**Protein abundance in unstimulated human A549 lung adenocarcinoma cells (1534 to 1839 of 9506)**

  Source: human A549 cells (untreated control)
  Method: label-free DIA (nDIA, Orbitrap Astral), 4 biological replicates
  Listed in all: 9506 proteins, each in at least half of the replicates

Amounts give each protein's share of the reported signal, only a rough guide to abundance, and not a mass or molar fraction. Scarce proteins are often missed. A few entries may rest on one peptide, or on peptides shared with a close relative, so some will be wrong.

  PPAT	100 ppm
  CLNS1A	100 ppm
  PPP1CC	100 ppm
  TUBB2B	100 ppm
  SQSTM1	100 ppm
  ATP6V1E1	100 ppm
  AP3D1	100 ppm
  KIF2A	100 ppm
  SAMM50	100 ppm
  AARSD1	100 ppm
  USP7	100 ppm
  UTP14A	100 ppm
  NDUFAB1	100 ppm
  GALM	100 ppm
  CDC5L	100 ppm
  DLAT	100 ppm
  MEMO1	100 ppm
  COPS4	100 ppm
  ROCK2	100 ppm
  PBK	100 ppm
  LSM14A	100 ppm
  EMC1	100 ppm
  NUCB1	100 ppm
  PYGL	100 ppm
  PMVK	100 ppm
  UBE2O	100 ppm
  SLC12A2	100 ppm
  TFAM	100 ppm
  CNOT1	100 ppm
  QNG1	100 ppm
  FAM107B	100 ppm
  DNAH5	100 ppm
  HIBCH	100 ppm
  FAM120A	100 ppm
  STIM1	100 ppm
  MCFD2	99 ppm
  PCYOX1	99 ppm
  ATP5ME	99 ppm
  GLRX	99 ppm
  PTGES2	99 ppm
  MRPL14	99 ppm
  SNX2	99 ppm
  SAFB	99 ppm
  FAM50A	99 ppm
  GFUS	99 ppm
  METAP2	99 ppm
  FAHD1	99 ppm
  ATP1B3	99 ppm
  PNPO	99 ppm
  SART3	99 ppm
  NPLOC4	99 ppm
  SF3B4	99 ppm
  TOMM22	99 ppm
  GNS	99 ppm
  RFC5	99 ppm
  PPP1R7	99 ppm
  UGGT1	99 ppm
  DPYSL3	99 ppm
  MTA2	98 ppm
  GRSF1	98 ppm
  AP3M1	98 ppm
  RFC2	98 ppm
  RBM4B	98 ppm
  CAV1	98 ppm
  EIF4G3	98 ppm
  RBPMS	98 ppm
  GNPDA1	98 ppm
  RPS6KA3	98 ppm
  NUDCD2	98 ppm
  CDV3	98 ppm
  MRPL49	98 ppm
  MRPL58	98 ppm
  CPT1A	97 ppm
  CIAO2B	97 ppm
  THOC2	97 ppm
  GBE1	97 ppm
  ARPC1A	97 ppm
  FXR1	97 ppm
  ACOT9	97 ppm
  PAPSS1	97 ppm
  ITGAE	97 ppm
  CPLX2	97 ppm
  PUS1	97 ppm
  UFM1	97 ppm
  UBQLN1	97 ppm
  VRK1	97 ppm
  NELFB	96 ppm
  TMX2	96 ppm
  TOMM34	96 ppm
  AAAS	96 ppm
  RPL7L1	96 ppm
  RRAS	96 ppm
  KRT81	96 ppm
  TMEM167A	96 ppm
  NIP7	96 ppm
  RCN2	96 ppm
  RAB34	96 ppm
  NDUFS8	96 ppm
  KLC1	96 ppm
  MRPS22	95 ppm
  RNF213	95 ppm
  SERPINB8	95 ppm
  XPO7	95 ppm
  CRIP2	95 ppm
  CRIP1	95 ppm
  TIAL1	95 ppm
  MAPK4	95 ppm
  RBM10	95 ppm
  DCTN1	94 ppm
  IGBP1	94 ppm
  RRS1	94 ppm
  GAA	94 ppm
  NT5C2	94 ppm
  VAPB	94 ppm
  POLR2E	93 ppm
  SMU1	93 ppm
  SERPINB9	93 ppm
  ATP6V0C	93 ppm
  AKR1A1	93 ppm
  SPAG9	93 ppm
  UBA6	93 ppm
  TMEM126A	93 ppm
  EPHA2	93 ppm
  TNS3	93 ppm
  PTGS1	93 ppm
  PRRC1	93 ppm
  PDE12	93 ppm
  COPS2	92 ppm
  SACM1L	92 ppm
  TRMT112	92 ppm
  CRK	92 ppm
  CLCN2	92 ppm, seen in 3 of 4
  SCCPDH	92 ppm
  CDK2	92 ppm
  OCIAD2	92 ppm
  MAGED2	92 ppm
  NCAPG	92 ppm
  MAK16	92 ppm
  ERLIN1	92 ppm
  LSM6	92 ppm
  NCEH1	92 ppm
  SERPINE1	92 ppm
  GORASP2	92 ppm
  PDLIM7	92 ppm
  SF3A2	91 ppm
  EDC4	91 ppm
  ATP6V1G2	91 ppm
  CSTF2	91 ppm
  MYCBP	91 ppm
  ATXN10	91 ppm
  RGPD8	91 ppm
  RANBP3	91 ppm
  TACO1	91 ppm
  KPNA3	91 ppm
  ABHD14B	91 ppm
  UPF1	90 ppm
  WASHC5	90 ppm
  ISOC1	90 ppm
  COASY	90 ppm
  CTNNBL1	90 ppm
  NUP133	90 ppm
  FKBP11	90 ppm
  SNRPF	90 ppm
  PRPSAP1	90 ppm
  MBOAT7	90 ppm
  PCYT1B	90 ppm
  PDCD11	90 ppm
  ADD1	90 ppm
  DERA	90 ppm
  TESC	90 ppm
  RRP1	89 ppm
  TM9SF3	89 ppm
  CCDC6	89 ppm
  CAMK2D	89 ppm
  GBP2	89 ppm
  MRPS16	89 ppm
  S100A16	89 ppm
  EIF1	89 ppm
  RPL37A	89 ppm
  DAZAP1	89 ppm
  DRG2	89 ppm
  SUMF2	88 ppm
  CRKL	88 ppm
  SCFD1	88 ppm
  ATP6V0D1	88 ppm
  RAB6A	88 ppm
  GPRC5A	88 ppm
  TOMM20	88 ppm
  NDUFB9	88 ppm
  TIMM8B	88 ppm
  PITPNB	88 ppm
  TCERG1	88 ppm
  GLG1	88 ppm
  C11orf98	88 ppm
  SNX3	88 ppm
  TBRG4	88 ppm
  PALS2	87 ppm
  BMS1	87 ppm
  CLASP1	87 ppm
  PELP1	87 ppm
  IMP3	87 ppm
  THOC6	87 ppm
  TMA7B	87 ppm
  LAMTOR5	87 ppm
  HDAC2	87 ppm
  NUP62	87 ppm
  DR1	87 ppm
  TOMM5	87 ppm
  RBM4	87 ppm
  GRWD1	87 ppm
  SNX6	87 ppm
  CD2AP	87 ppm
  PRPF31	87 ppm
  PTPN11	87 ppm
  ABCC1	86 ppm
  CBX1	86 ppm
  TTLL12	86 ppm
  TSPAN13	86 ppm
  UBA3	86 ppm
  UBLCP1	86 ppm
  CSK	86 ppm
  PPP1R14B	86 ppm
  SON	86 ppm
  NUP98	86 ppm
  COA6	86 ppm
  NDUFA11	86 ppm
  USP8	86 ppm
  RAE1	86 ppm
  PNO1	86 ppm
  EGFR	86 ppm
  SPRYD4	85 ppm
  RAB13	85 ppm
  THOP1	85 ppm
  F11R	85 ppm
  GNA11	85 ppm
  POLR2B	85 ppm
  ATOX1	85 ppm
  RBM17	85 ppm
  SMC3	85 ppm
  PPP3CB	85 ppm
  POLR2C	85 ppm
  AK4	85 ppm
  PEF1	85 ppm
  ABCD3	85 ppm
  SKIC8	85 ppm
  ZNF326	85 ppm
  GAR1	85 ppm
  TXLNA	85 ppm
  ITGA2	85 ppm
  FAHD2A	85 ppm
  FLOT1	85 ppm
  CSNK1A1	84 ppm
  MAVS	84 ppm
  MRPL40	84 ppm
  WBP2	84 ppm
  CUL4B	84 ppm
  HAGH	84 ppm
  MRRF	84 ppm
  AIP	84 ppm
  AGR2	84 ppm
  SEC13	84 ppm
  NTPCR	84 ppm
  OTULINL	84 ppm
  HDAC5	84 ppm
  C11orf54	84 ppm
  CYRIA	84 ppm
  DUSP3	84 ppm
  PMPCB	83 ppm
  MRPL9	83 ppm
  RPP30	83 ppm
  ODAD3	83 ppm
  PAK2	83 ppm
  NUDCD1	83 ppm
  COPS5	83 ppm
  EIF4EBP1	83 ppm
  SEPHS1	83 ppm
  SLC16A1	83 ppm
  LSM12	83 ppm
  H1-5	83 ppm
  HSD17B11	83 ppm
  CUL3	83 ppm
  CEBPZ	83 ppm
  SMARCC1	83 ppm
  C8orf33	83 ppm
  WDR12	83 ppm
  SARS2	83 ppm
  TIGAR	83 ppm
  MRPL38	83 ppm
  RPL22L1	83 ppm
  NCAPD2	83 ppm
  SH3GL1	83 ppm
  RDH11	83 ppm
  NAE1	83 ppm
  LACTB	83 ppm
  HEBP1	83 ppm
  NDUFB2	82 ppm
  NCAPH	82 ppm
  CLPTM1L	82 ppm
  NAA10	82 ppm
  NOP16	82 ppm
  MRPL50	82 ppm
  AGK	82 ppm
  METAP1	82 ppm
  BPNT1	82 ppm
  OGDH	82 ppm
  GPX8	82 ppm